Title: Formate dehydrogenase-O iron-sulfur subunit (fdoH) in Escherichia coli

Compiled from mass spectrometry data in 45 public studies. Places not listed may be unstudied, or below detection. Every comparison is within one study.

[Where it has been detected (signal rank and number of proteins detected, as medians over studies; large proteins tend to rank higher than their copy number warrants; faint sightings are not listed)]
cultured cells (Escherichia coli with Escherichia virus T7): rank 310 of 2700 (1 study)
cultured cells (Escherichia coli with Escherichia phage hildybeyeler): rank 770 of 2400 (1 study)
cultured cells (Escherichia coli with Eggerthella lenta): rank 620 of 1300 (1 study)
cultured cells: rank 740 of 1900 (34 studies, middle half 490 to 900)
biofilm: rank 820 of 2100 (2 studies, 550 to 1100)
adhered cells: rank 620 of 1000 (1 study)

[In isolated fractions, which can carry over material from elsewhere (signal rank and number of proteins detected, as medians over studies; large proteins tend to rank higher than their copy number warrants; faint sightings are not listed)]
cultured cells, Tris/Triton X-100-soluble fraction: rank 72 of 820 (1 study)
cultured cells, membrane vesicles, gradient fraction 4: rank 120 of 2000 (1 study)
cultured cells, membrane vesicles, gradient fraction 5: rank 130 of 2000 (1 study)
cultured cells, membrane vesicles, gradient fraction 3: rank 150 of 1600 (1 study)
cultured cells, membrane vesicles, gradient fraction 6: rank 170 of 2000 (1 study)
cultured cells, membranes: rank 190 of 2000 (1 study)
cultured cells, 20S particles: rank 160 of 1100 (1 study)
cultured cells, insoluble fraction: rank 200 of 1900 (1 study)
cultured cells, 50S ribosomal particles: rank 150 of 860 (1 study)
cultured cells, membrane vesicles, gradient fraction 7: rank 240 of 2000 (1 study)
cultured cells, 40S particles: rank 180 of 1000 (1 study)
cultured cells, 30S ribosomal particles: rank 200 of 1000 (1 study)
cultured cells, membrane vesicles, gradient fraction 8: rank 360 of 2000 (1 study)

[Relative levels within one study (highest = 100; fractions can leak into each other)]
fractions of cultured cells: membrane vesicles, gradient fraction 4 100, membrane vesicles, gradient fraction 5 89, membrane vesicles, gradient fraction 3 81, membrane vesicles, gradient fraction 6 69, down to membrane vesicles 28
fractions of cultured cells: Tris/Triton X-100-soluble fraction 100, Tris/SDS-soluble fraction 10

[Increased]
Escherichia coli K-12 MG1655 cultures; 5x rnpA49 amplification vs rnpA49 parent, both at 30 C: 1.9x (n=2)
Escherichia coli K-12 MG1655 cultures; 5x rnpA49 amplification vs rnpA49 parent, both at 40 C: 1.7x (n=2)
Escherichia coli BW25113 cells grown anaerobically in LB with nitrate; tusA deletion vs wild type: 4x (n=3)
Escherichia coli BW25113 cells grown anaerobically in LB with nitrate; mnmA deletion vs wild type: 2.2x (n=3)
Escherichia coli cells grown in M9 minimal medium; glucose plus casamino acids vs glucose only, strain LY177: quantified only in LY177 CAA (n=3)

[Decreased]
Escherichia coli K-12 DH5α cells grown in M9LB medium; early stationary phase vs exponential phase: 2.3x (n=3)
OOPS interphase (protein-RNA adducts) from UV-cross-linked Escherichia coli K-12 DH5α cells grown in M9LB medium; exponential phase vs lag phase: 2.6x (n=3)
Escherichia coli BW25113 cells grown anaerobically in LB with nitrate; 2,2'-dipyridyl (iron chelation) vs no chelator, in tusA deletion: 11x (n=3)

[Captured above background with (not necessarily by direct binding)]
soluble lysate of Escherichia coli on Ni-NTA columns; Resc4 pull-down vs column without bait: 5.1x (n=2)

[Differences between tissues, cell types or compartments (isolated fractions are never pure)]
Escherichia coli K-12 MG1655 cells grown in LB to early stationary phase; Tris/Triton X-100-soluble fraction vs Tris-soluble fraction: quantified only in Triton-soluble (n=3)
Escherichia coli K-12 MG1655 cells grown in LB to early stationary phase; Tris/SDS-soluble fraction vs Tris-soluble fraction: quantified only in SDS-soluble (n=3)